## TDRD3, Tudor domain-containing protein 3 in Homo sapiens

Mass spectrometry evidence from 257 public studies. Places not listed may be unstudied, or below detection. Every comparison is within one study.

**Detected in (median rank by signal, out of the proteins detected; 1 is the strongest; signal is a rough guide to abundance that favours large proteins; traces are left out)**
* cardiac organoids	no. 210 of 6600 (1 study)
* NCI-H929 cells	no. 1700 of 8500 (1 study)
* 1321N1 cells	no. 2300 of 11000 (1 study)
* HaCaT cells (Homo sapiens with Human alphaherpesvirus 1)	no. 1700 of 5800 (1 study)
* cancer cell lines	no. 2100 of 7300 (1 study)
* D283 Med cells	no. 2500 of 9600 (1 study)
* JJN-3 cells	no. 2400 of 8400 (1 study)
* MelJuSo cells	no. 2200 of 6700 (1 study)
* BT-549 cells	no. 2500 of 7500 (1 study)
* bone marrow mesenchymal stem cells	no. 2500 of 7100 (1 study)
* LM2 cells	no. 2600 of 7400 (1 study)
* OPM-2 cells	no. 2700 of 8100 (1 study)
* OVCAR-8 cells	no. 2400 of 6000 (1 study)
* RC-K8 cells	no. 2700 of 7800 (1 study)
* OCI-Ly1 cells	no. 2700 of 7900 (1 study)
* osteoblasts	no. 2600 of 7100 (1 study)
* giant cell tumor of bone cells	no. 2600 of 7000 (1 study)
* NALM-6 cells	no. 2800 of 8100 (1 study)
* SK-MEL-28 cells	no. 3300 of 11000 (1 study)
* A2780 cells	no. 2900 of 7600 (2 studies, 2500 to 3300)
* Flp-In T-REx 293 cells	no. 3100 of 8300 (1 study)
* HFFF-TERT fibroblasts (Homo sapiens with Human betaherpesvirus 5)	no. 2800 of 7000 (2 studies, 2500 to 3200)
* AMO-1 cells	no. 1800 of 2600 (1 study)
* Merkel cell carcinoma xenograft tumor (Homo sapiens with Mus musculus)	no. 3600 of 11000 (1 study)
* embryoid bodies	no. 3000 of 7200 (1 study)
* MDA-MB-468 cells	no. 3700 of 11000 (1 study)
* osteosarcoma cells	no. 3000 of 7100 (1 study)
* urothelial cells	no. 3100 of 7500 (1 study)
* urothelial cells (Homo sapiens with BK polyomavirus)	no. 3200 of 7500 (1 study)
* melanoma cells	no. 3200 of 7400 (1 study)
* brain organoids (Homo sapiens with Oropouche virus)	no. 2700 of 5200 (1 study)
* LS180 cells	no. 4000 of 11000 (1 study)
* SNU-C5 cells (Homo sapiens with Escherichia coli)	no. 3700 of 9100 (1 study)
* hCMEC/D3 cells	no. 2200 of 3200 (1 study)
* SNU-C5 cells	no. 3500 of 8000 (1 study)
* LP-1 cells	no. 3600 of 8100 (1 study)
* germinal vesicle oocytes	no. 3100 of 6000 (1 study)
* MM.1S cells	no. 3500 of 7600 (2 studies, 2700 to 4300)
* ovarian clear cell carcinoma cells	no. 3200 of 6100 (1 study)
* iPSC-derived cardiomyocytes	no. 3800 of 8600 (2 studies, 2700 to 5000)
* THP-1 cells	no. 3500 of 7100 (1 study)
* HEK293 Flp-In cells	no. 3800 of 8400 (1 study)
* Ewing sarcoma xenograft tumors (Homo sapiens with Mus musculus)	no. 3100 of 5600 (1 study)
* iPSC-derived dopaminergic neurons	no. 3900 of 8800 (1 study)
* kidney tubular epithelial cells	no. 4100 of 9200 (1 study)
* foreskin fibroblasts	no. 3700 of 7200 (1 study)
* THP-1 macrophages	no. 3600 of 7100 (1 study)
* Kasumi-1 cells	no. 2900 of 4500 (1 study)
* A549-ACE2 cells (Homo sapiens with Severe acute respiratory syndrome coronavirus 2)	no. 3400 of 6300 (1 study)
* THP-1 macrophages (Homo sapiens with Vaccinia virus)	no. 3700 of 7200 (1 study)
* exocrine pancreas	no. 3600 of 6700 (1 study)
* EGI-1 cells	no. 3300 of 5800 (1 study)
* double-positive cells	no. 3300 of 5800 (1 study)
* Ramos cells	no. 3600 of 6700 (2 studies, 3400 to 3800)
* bone marrow plasma cells	no. 3400 of 5900 (1 study)
* K562 cells	no. 3700 of 7200 (6 studies, 1100 to 5300)
* A549-ACE2 cells	no. 3500 of 6300 (1 study)
* U937 cells	no. 2900 of 4400 (1 study)
* neurons	no. 3400 of 5800 (1 study)
* HEK293T cells	no. 3900 of 7600 (11 studies, middle half 3400 to 5200)
* cerebral organoids	no. 3900 of 7500 (3 studies, 2900 to 4500)
* LGG275 astrocytoma cells	no. 3200 of 5300 (1 study)
* cultured breast cell line	no. 3700 of 6900 (1 study)
* fibroblasts (Homo sapiens with human cytomegalovirus)	no. 3600 of 6600 (1 study)
* Hs 578T cells	no. 3300 of 5500 (1 study)
* HEK293 cells	no. 4000 of 7700 (13 studies, middle half 3500 to 4700)
* bone marrow mesenchymal stromal cells	no. 3500 of 5800 (1 study)
* SW1463 cells	no. 4200 of 8600 (1 study)
* Ishikawa cells	no. 3800 of 6800 (1 study)
* renal proximal tubular epithelial cells	no. 4000 of 7500 (1 study)
* RKO cells	no. 3900 of 7300 (3 studies, 2900 to 5000)
* HAP1 cells	no. 4000 of 7600 (5 studies, 2800 to 5500)
* K029A cells	no. 3800 of 6600 (1 study)
* HT-1080 cells	no. 4300 of 8500 (2 studies, 4000 to 4600)
* MIA PaCa-2 cells	no. 3800 of 6500 (4 studies, 3300 to 5400)
* NB1 cells	no. 4200 of 8300 (2 studies, 3200 to 5300)
* MD55A3 cells	no. 4100 of 7700 (1 study)
* colorectal tumor	no. 4700 of 10000 (1 study)
* HEK293T cells (Homo sapiens with Severe acute respiratory syndrome coronavirus 2)	no. 3400 of 5200 (1 study)
* skin fibroblasts	no. 4000 of 7300 (2 studies, 1800 to 6300)
* BE(2)-C cells	no. 4100 of 7400 (1 study)
* T cells	no. 3500 of 5400 (1 study)
* MOLT-4 cells	no. 3500 of 5600 (2 studies, 3400 to 3700)
* mesenchymal stem cells	no. 4000 of 7200 (2 studies, 3900 to 4200)
* renal proximal tubular epithelial cells (Homo sapiens with BK polyomavirus)	no. 4200 of 7500 (1 study)
* HT-29 cells	no. 4400 of 8300 (2 studies, 2700 to 6100)
* A549 cells	no. 4100 of 7300 (9 studies, middle half 3700 to 5500)
* AML cells	no. 3800 of 6000 (3 studies, 2400 to 4500)
* MDA-MB-231 cells	no. 4100 of 7000 (8 studies, middle half 3900 to 4300)
* CD34+ hematopoietic stem/progenitor cells	no. 4100 of 7000 (1 study)
* HaCaT cells	no. 4500 of 8400 (3 studies, 1600 to 6500)
* embryonic stem cells	no. 4400 of 8100 (4 studies, 3600 to 4800)
* prostate cancer cells	no. 4900 of 9600 (1 study)
* fibroblasts (Homo sapiens with Human betaherpesvirus 5)	no. 4100 of 6900 (1 study)
* iPSC-derived astrocytes (Homo sapiens with JC polyomavirus)	no. 4400 of 7600 (1 study)
* neural stem cells	no. 4600 of 8400 (2 studies, 4000 to 5100)
* HCT116 cells	no. 4500 of 8100 (8 studies, middle half 4000 to 4800)
* luminal progenitor cells	no. 3800 of 5800 (1 study)
* 22Rv1 cells	no. 3900 of 6000 (3 studies, 1500 to 4100)
* OCI-AML5 cells	no. 3900 of 5900 (1 study)
* SK-N-BE(2) cells	no. 4200 of 6800 (2 studies, 4100 to 4200)
* MV4-11 cells	no. 4200 of 7000 (4 studies, 2400 to 5200)
* iPSC-derived neuronal cells	no. 4400 of 7600 (1 study)
* fibroblasts	no. 4300 of 7000 (2 studies, 4100 to 4400)
* induced pluripotent stem cells	no. 4500 of 7800 (10 studies, middle half 3600 to 4900)
* SUM159PT cells	no. 4300 of 7200 (1 study)
* Flp-In 293 cells	no. 4500 of 7700 (1 study)
* colon goblet cells	no. 4200 of 6800 (1 study)
* HL-60 cells	no. 3900 of 5900 (1 study)
* Jurkat cells	no. 4500 of 7500 (7 studies, 2400 to 5300)
* 1BR3-hTERT cells	no. 4400 of 7400 (1 study)
* lymphoma cell lines	no. 4900 of 9100 (1 study)
* fibroblasts (Homo sapiens with Murine respirovirus)	no. 4400 of 7300 (1 study)
* LS1034 cells	no. 4600 of 7900 (1 study)
* KBM-7 cells	no. 4500 of 7500 (1 study)
* iPSC-derived neural cells	no. 4700 of 8300 (1 study)
* hTERT RPE-1 cells	no. 4600 of 7800 (2 studies, 3600 to 5600)
* induced neurons	no. 4600 of 7800 (2 studies, 3800 to 5500)
* BT-20 cells	no. 4700 of 8100 (1 study)
* blastocyst	no. 4000 of 5800 (1 study)
* A375 cells	no. 4700 of 8000 (3 studies, 4000 to 4800)
* GP2d cells	no. 4200 of 6200 (1 study)
* ARPE-19 cells	no. 4800 of 8300 (1 study)
* TIG-3 cells	no. 4300 of 6700 (1 study)
* synovial fibroblasts	no. 4100 of 6000 (1 study)
* T-REx-293 cells	no. 4500 of 7100 (2 studies, 3600 to 5300)
* tumor	no. 4200 of 6200 (1 study)
* SH-SY5Y cells	no. 4900 of 8400 (9 studies, middle half 4000 to 5700)
* HFFF2 cells (Homo sapiens with Human betaherpesvirus 5)	no. 4400 of 6800 (1 study)
* kidney tubulointerstitium	no. 4400 of 6800 (1 study)
* HFFF2 cells	no. 4400 of 6700 (1 study)
* proximal tubular epithelial cells	no. 4400 of 6400 (1 study)
* trophectoderm-like cells	no. 5100 of 8600 (1 study)
* Huh7 cells	no. 5000 of 8200 (3 studies, 3400 to 5100)
* SW480 cells	no. 5000 of 8200 (2 studies, 4600 to 5400)
* mesangial cells	no. 4600 of 6800 (1 study)
* A549 cells (Homo sapiens with Influenza A virus)	no. 5200 of 8800 (2 studies, 4500 to 5900)
* T-ALL cells	no. 4800 of 7500 (1 study)
* LNCaP cells	no. 4900 of 7800 (2 studies, 4200 to 5600)
* iPSC-derived cardiac cells	no. 4600 of 6800 (1 study)
* MCF7 and T47D cells	no. 4800 of 7400 (1 study)
* HepG2 cells	no. 5100 of 8200 (4 studies, 4500 to 5700)
* neural progenitor cells	no. 4900 of 7500 (2 studies, 4800 to 4900)
* pancreatic islets	no. 4700 of 6900 (1 study)
* A-498 cells	no. 4900 of 7400 (1 study)
* DLD-1 cells	no. 5400 of 8900 (3 studies, 1700 to 5800)
* KCNR cells	no. 5300 of 8700 (1 study)
* U2OS cells	no. 5000 of 7800 (4 studies, 4800 to 6800)
* Ewing sarcoma cells	no. 4900 of 7300 (1 study)
* colon organoids	no. 5000 of 7500 (1 study)
* TT cells	no. 5200 of 8100 (1 study)
* valve interstitial cells	no. 5100 of 7600 (1 study)
* MEG-01 cells	no. 5000 of 7400 (1 study)
* medulloblastoma	no. 5300 of 8200 (1 study)
* MCF-7 cells	no. 5100 of 7600 (4 studies, 3600 to 5300)
* prefrontal cortex	no. 5400 of 8500 (1 study)
* glioblastoma cells	no. 5000 of 7200 (1 study)
* medulloblastoma tumor	no. 5400 of 8300 (1 study)
* SW620 cells	no. 5300 of 7900 (1 study)
* MEL202 R625G-DEG cells	no. 5300 of 7900 (1 study)
* SK-MEL-147 cells	no. 5400 of 8000 (1 study)
* aortic endothelial cells	no. 5600 of 8600 (1 study)
* Mast97 cells	no. 5700 of 8700 (1 study)
* HUVEC	no. 5600 of 8500 (1 study)
* HMy2.C1R cells	no. 5400 of 7700 (1 study)
* kidney endothelial cells	no. 5700 of 8500 (1 study)
* lentoid bodies	no. 5800 of 8700 (1 study)
* NCI-H2030 cells	no. 5500 of 7900 (1 study)
* MAST109 cells	no. 5800 of 8700 (1 study)
* brain endothelial cells	no. 5800 of 8500 (1 study)
* lung endothelial cells	no. 5800 of 8500 (1 study)

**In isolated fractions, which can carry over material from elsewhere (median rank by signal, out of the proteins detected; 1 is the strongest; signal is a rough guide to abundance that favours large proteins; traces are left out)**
* HEK293T cells, REEP5-positive ER membrane vesicles	no. 870 of 3700 (1 study)

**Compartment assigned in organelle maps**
* high-density nucleosol, including ribosome	HCC827 cells, MCF7 cells, NCI-H322 cells, U251 cells
* nucleus	U2OS cells, NCI-H1975 cells, NCI-H2009 cells, NCI-H727 cells
* ribosome	U2OS cells, iNeurons, CFBE41o- cells

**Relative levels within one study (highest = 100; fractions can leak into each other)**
* bone cancer cell lines 100, stomach cancer cell lines 69, autonomic ganglia cancer cell lines 68, large intestine cancer cell lines 63, down to biliary tract cancer cell lines 31
* fractions of HEK293T cells: REEP5-positive ER membrane vesicles 100, microsomes 27, whole 16

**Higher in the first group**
* 22Rv1 prostate cancer cells vs benign RWPE-1 cells, both in MEM [human 22Rv1 prostate cancer cells vs human RWPE-1 benign prostate epithelial cells]: 1.6× (n=3)
* EBV infection (2 days) vs uninfected [primary B cells isolated from human peripheral blood and cultured]: 1.4× (n=3)
* EBV infection (4 days) vs uninfected [primary B cells isolated from human peripheral blood and cultured]: 1.5× (n=3)
* EBV infection (7 days) vs uninfected [primary B cells isolated from human peripheral blood and cultured]: 1.5× (n=3)
* EBV infection (14 days) vs uninfected [primary B cells isolated from human peripheral blood and cultured]: 1.4× (n=3)
* orthochromatic stage vs polychromatophilic stage [FACS-sorted erythroid cells from in vitro differentiation of human CD34+ hematopoietic stem and progenitor cells]: 3.3× (n=4)
* iPSC 201B7 vs parental dermal fibroblasts [human induced pluripotent stem cells 201B7 vs human dermal fibroblasts HDF1388 in culture]: quantified only in iPSC (n=3)
* LNCaP prostate cancer cells vs benign RWPE-1 cells, both in MEM [human LNCaP prostate cancer cells vs human RWPE-1 benign prostate epithelial cells]: 1.7× (n=3)

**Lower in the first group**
* cortical organoids (IDMA medium) vs undifferentiated iPSCs [10-week cortical organoids differentiated from human induced pluripotent stem cells vs human induced pluripotent stem cells (UCLiOO017-A-1 line)]: 3.3× (n=3)
* 5 µM FRB44 vs untreated [patient-derived GNS166 glioma stem cells cultured as adherent neural stem cell cultures]: 1.6× (n=4)
* 5 µM FRB56 vs untreated [patient-derived GNS166 glioma stem cells cultured as adherent neural stem cell cultures]: 1.7× (n=4)
* chronic heat stress 39 °C for 1 day vs 37 °C, wild type [human HEK293T cells]: 2.2× (n=3)
* chronic heat stress 39 °C for 4 days vs 37 °C, wild type [human HEK293T cells]: 1.7× (n=3)
* chronic heat stress 39 °C for 4 days vs 37 °C, Hsp90α knockout [human HEK293T cells]: 2.1× (n=3)
* cysteine-free medium vs complete medium (24 h) [human HEK293T cells]: 1.8× (n=4)
* Ngn2-induced neurons (18 days) vs hiPSCs [human hiPSC-derived Ngn2-induced neurons vs human hiPSCs]: 1.9× (n=2)
* day 14 of neuronal induction vs undifferentiated iPSCs [human iPSC-derived cells carrying doxycycline-inducible NGN2, cultured feeder-free]: 1.8× (n=3)
* day 7 of neuronal differentiation vs undifferentiated iPSCs [human KOLF2.1J iPSCs differentiated into neurons in culture]: 1.6× (n=5)
* day 10 of neuronal differentiation vs undifferentiated iPSCs [human KOLF2.1J iPSCs differentiated into neurons in culture]: 1.7× (n=5)
* day 14 of neuronal differentiation vs undifferentiated iPSCs [human KOLF2.1J iPSCs differentiated into neurons in culture]: 2× (n=5)
* day 21 of neuronal differentiation vs undifferentiated iPSCs [human KOLF2.1J iPSCs differentiated into neurons in culture]: 2× (n=5)
* day 28 of neuronal differentiation vs undifferentiated iPSCs [human KOLF2.1J iPSCs differentiated into neurons in culture]: 2.1× (n=5)
* day 17 of differentiation vs day 0 iPSCs [human Ff-I01 iPSCs differentiated into hepatocyte-like cells in 2D culture]: 1.7× (n=2)
* day 21 of differentiation vs day 0 iPSCs [human Ff-I01 iPSCs differentiated into hepatocyte-like cells in 2D culture]: 1.4× (n=3)
* chronic BRAF-inhibitor resistant vs parental, both DMSO-treated [human K029A melanoma cells]: 1.3× (n=3)
* palbociclib (7 days) vs DMSO, in serum-containing medium [human MDA-MB-231 breast cancer cells]: 1.5× (n=2)
* palbociclib (7 days) vs DMSO, serum-free medium for the last 24 h [human MDA-MB-231 breast cancer cells]: 1.4× (n=3)
* 500 nM brequinar (7 days) vs DMSO [human PaTu-8902 pancreatic cancer cells]: 1.6× (n=3)
* 5 uM brequinar (7 days) vs DMSO [human PaTu-8902 pancreatic cancer cells]: 1.5× (n=3)
* day 3 vs day 0 of neuronal induction, 2D culture [human ReNcell neural stem cells differentiated into neurons]: 1.3× (n=2)
* day 18 vs day 0 of neuronal induction, 3D culture [human ReNcell neural stem cells differentiated into neurons]: 1.5× (n=2)
* CTCF degradation by IAA (24 h) vs untreated [human SEM B-cell acute lymphoblastic leukemia cells carrying an auxin-inducible degron on CTCF]: 1.4× (n=3)
* CTCF degradation by IAA (48 h) vs untreated [human SEM B-cell acute lymphoblastic leukemia cells carrying an auxin-inducible degron on CTCF]: 1.6× (n=3)
* FT671 vs DMSO, undifferentiated [human SH-SY5Y neuroblastoma cells]: 2.2× (n=3)
* aging vs control [human WI-38 fibroblast cells]: 2×

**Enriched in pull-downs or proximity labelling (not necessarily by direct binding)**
* EIF4A2-BirA-FLAG BioID vs empty BirA-FLAG BioID [human cells expressing BirA-FLAG fusion proteins, biotin-labelled proteins]: 5.8× (n=2)
* EIF4A2-BirA-FLAG BioID vs EGFP-BirA-FLAG BioID [human cells expressing BirA-FLAG fusion proteins, biotin-labelled proteins]: 6.9× (n=2)
* RAF1 catalytic domain-TurboID vs GFP-TurboID, both in full medium [streptavidin pull-downs of biotinylated proteins from human cells with doxycycline-inducible TurboID fusions]: 2.5× (n=3)
* RAF1 catalytic domain-TurboID vs GFP-TurboID, both amino acid starved for 30 min [streptavidin pull-downs of biotinylated proteins from human cells with doxycycline-inducible TurboID fusions]: 2.4× (n=3)
* ADAR1 p110 wild-type bait vs GFP control bait, no interferon [tagged-bait pull-downs from human Flp-In T-REx 293 cells]: quantified only in p110 WT untreated (n=3)
* ADAR1 p110 wild-type bait vs GFP control bait, interferon treated [tagged-bait pull-downs from human Flp-In T-REx 293 cells]: quantified only in p110 WT IFN (n=3)
* ADAR1 p150 wild-type bait vs GFP control bait, interferon treated [tagged-bait pull-downs from human Flp-In T-REx 293 cells]: quantified only in p150 WT IFN (n=3)
* BirA-ADAR1 p150 vs BirA-GFP, untreated [BioID proximity-labeling pull-downs from human Flp-In T-REx 293 cells]: quantified only in p150 untreated (n=3)
* BirA-ADAR1 p150 vs BirA-GFP, both interferon alpha 2a treated [BioID proximity-labeling pull-downs from human Flp-In T-REx 293 cells]: quantified only in p150 IFN (n=3)
* BirA-ADAR1 p150 EAA mutant vs BirA-GFP, both interferon alpha 2a treated [BioID proximity-labeling pull-downs from human Flp-In T-REx 293 cells]: quantified only in p150 EAA IFN (n=3)
* anti-IGF2BP3 pull-down vs control IgG, tunicamycin [anti-IGF2BP3 or control IgG immunoprecipitates from human HCT116 cells]: 54× (n=3)
* BirA*-FLAG-HDLBP induced (doxycycline) vs uninduced, both with biotin [streptavidin pull-downs of biotinylated proteins from human HEK293 Flp-In T-REx cells carrying BirA*-FLAG-HDLBP]: quantified only in HDLBP BioID (n=2)
* FLAG-PYROXD1 pull-down vs parental control, without NADP+ [anti-FLAG immunoprecipitates from human HEK293 cells expressing FLAG-PYROXD1 vs anti-FLAG immunoprecipitates from human HEK293 cells (parental)]: 2.2× (n=3)
* FLAG-PYROXD1 pull-down vs parental control, with NADP+ [anti-FLAG immunoprecipitates from human HEK293 cells expressing FLAG-PYROXD1 vs anti-FLAG immunoprecipitates from human HEK293 cells (parental)]: 2.4× (n=3)
* TurboID-UPF3B wild type vs TurboID control [proximity-labelled proteins in human Flp-In T-REx 293 UPF3B knockout cells]: quantified only in UPF3B wild type (n=3)
* EHMT2-BirA*Flag pull-down vs BirA*Flag alone [streptavidin pull-downs from human HEK293 cells]: 4.9× (n=3)
* anti-ADAR1 IP vs IgG IP [anti-ADAR1 pull-downs from human Flp-In T-REx 293 cells vs anti-IgG pull-downs from human Flp-In T-REx 293 cells]: quantified only in ADAR1 IP (n=6)
* TurboID-RNF10 (24 h) pull-down vs TurboID-eGFP (6 h induction) pull-down [streptavidin pull-downs of biotinylated proteins from human HEK293 Flp-In cells expressing TurboID-RNF10 vs streptavidin pull-downs of biotinylated proteins from human HEK293 Flp-In cells expressing TurboID-eGFP]: 4.5× (n=3)
* N-terminal BirA-PAX3-FOXO1 proximity labelling vs BirA alone [streptavidin pull-downs of biotinylated proteins from human HEK293T cells]: 2.8× (n=4)
* organic solvent extraction followed by Ti4+-IMAC capture vs total cell lysate [human 293T cells]: quantified only in Ti4+-IMAC capture (n=3)
* BioID-Myc-EYA4 pull-down vs BioID-Myc alone [streptavidin pull-downs of biotinylated proteins from human HEK293T cells expressing BioID-Myc constructs]: 4.2× (n=4)
* TRMT112-BirA* pull-down vs BirA* alone [BioID streptavidin pull-downs from human HEK293T cells]: 2.7× (n=5)
* TRMT112-BirA* pull-down vs eGFP-BirA* [BioID streptavidin pull-downs from human HEK293T cells]: 2.7× (n=5)
* HBc-HA pull-down vs empty vector control pull-down [anti-HA pull-downs from human HepG2-NTCP cells transfected with empty vector or HA-tagged hepatitis B virus core protein]: quantified only in HBc-HA (n=3)
* wild-type FUS-eGFP pull-down vs untargeted control pull-down [anti-GFP pull-downs from human iPSC-derived neurons]: quantified only in FUS WT (n=3)
* P525L FUS-eGFP pull-down vs untargeted control pull-down [anti-GFP pull-downs from human iPSC-derived neurons]: quantified only in FUS P525L (n=3)
* AS25 monobody pull-down vs HA4 Y87A control monobody pull-down [streptavidin pull-downs with biotinylated monobodies from human K562 cell lysate]: quantified only in AS25 (n=3)
* BirA-KINDLIN3 vs wild type, both with biotin [streptavidin pull-downs from human NB4 promyelocytic leukemia cells differentiated with ATRA for 7 days]: quantified only in BirA-KINDLIN3 + biotin (n=3)
* MX2-TurboID fusion vs TurboID released from MX2 (T2A control), no interferon [streptavidin pull-downs of biotinylated proteins from human U87-MG cells expressing doxycycline-induced MX2 constructs with TurboID]: 4× (n=4)
* MX2-TurboID fusion vs TurboID released from MX2 (T2A control), both infected with HSV-1 [streptavidin pull-downs of biotinylated proteins from human U87-MG cells expressing doxycycline-induced MX2 constructs with TurboID]: 4.7× (n=4)
* ARID1A antibody pull-down vs IgG control [anti-ARID1A co-immunoprecipitations from human UROtsa urothelial cells]: quantified only in ARID1A IP (n=3)

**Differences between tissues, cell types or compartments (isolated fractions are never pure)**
* microsomes vs cell lysate [human HEK293T cells expressing cleavable epitope-tagged REEP5]: 1.5× higher (n=3)
* CD44-negative GLAST-negative oligodendrocyte-like cells vs CD44-positive GLAST-positive astrocyte-like cells [sorted cells of the IDH1-mutant astrocytoma-derived line LGG275 after growth factor withdrawal]: 6.6× lower (n=3)
* islets vs exocrine tissue, non-pregnant [Homo sapiens]: 1.5× lower (n=6)

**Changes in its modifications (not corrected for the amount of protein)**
* S256 phosphorylation (Q9H7E2): 10% serum (10 min) vs untreated [human DLD-1 cells]: 3.9× higher (n=4)
* S256 phosphorylation (Q9H7E2): lapatinib (24 h) vs DMSO [human OE19 oesophageal adenocarcinoma cells]: 2.4× lower (n=3)
* S256 phosphorylation (Q9H7E2): brigatinib (2.5 µM, 24 h) vs untreated [human OVCAR-8 ovarian cancer cells]: 1.5× lower (n=3)
* S256 phosphorylation (Q9H7E2): vvDD-IL2 vaccinia virus infection vs mock [human PANC-1 pancreatic carcinoma cells]: 1.4× higher (n=4)
* S256 phosphorylation (Q9H7E2): SCF (8 min) vs untreated [human skin-derived mast cells cultured from skin]: quantified only in SCF 8 min (n=3)
* S256 phosphorylation (Q9H7E2): SCF (30 min) vs untreated [human skin-derived mast cells cultured from skin]: quantified only in SCF 30 min (n=3)
* S256 phosphorylation (Q9H7E2): SCF (8 min) vs untreated [human skin-derived mast cells cultured from foreskin tissue]: quantified only in SCF 8 min (n=3)
* S256 phosphorylation (Q9H7E2): SCF (30 min) vs untreated [human skin-derived mast cells cultured from foreskin tissue]: quantified only in SCF 30 min (n=3)
* S256 phosphorylation (Q9H7E2): trametinib (1 µM, 2 h) vs DMSO [human WM239a melanoma cells stably expressing BRAF V600E]: 4.2× lower (n=4)
* S345 phosphorylation (Q9H7E2): 10% serum (10 min) vs untreated [human BT-474 cells]: 4.9× lower (n=4)
* S409 phosphorylation (Q9H7E2): vvDD-IL2 vaccinia virus infection vs mock [human PANC-1 pancreatic carcinoma cells]: 1.4× lower (n=4)
* S409 phosphorylation (Q9H7E2): 8 days vs 0 min of differentiation [human pluripotent stem cells differentiating into cerebral organoids]: 1.9× higher (n=4)
* S432 phosphorylation (Q9H7E2): 10% serum (10 min) vs untreated [human BT-474 cells]: 2.7× lower (n=4)
* S432 phosphorylation (Q9H7E2): 10% serum (10 min) vs untreated [human cardiac myocytes (HCM) in culture]: 1.9× lower (n=4)
* S445 phosphorylation (Q9H7E2): 10% serum (10 min) vs untreated [human HaCaT cells]: 470× higher (n=4)
* S445 phosphorylation (Q9H7E2): 10% serum (10 min) vs untreated [human ML-1 cells]: 4.6× higher (n=4)
* S445 phosphorylation (Q9H7E2): kinase-dead DYRK1A(K188R)-SFB vs wild-type DYRK1A-SFB overexpression [human RPE-1 retinal pigment epithelial cells]: 1.7× higher (n=4)
* S489 phosphorylation (Q9H7E2): DYRK1B-SFB overexpression (doxycycline, 36 h) vs DYRK1B control line [human RPE1 epithelial cells]: 1.5× higher (n=2)
* S535 phosphorylation (Q9H7E2): 8 days vs 0 min of differentiation [human pluripotent stem cells differentiating into cerebral organoids]: 1.6× lower (n=4)
* T114 phosphorylation (Q9H7E2): 10% serum (10 min) vs untreated [human cardiac myocytes (HCM) in culture]: 1.8× higher (n=4)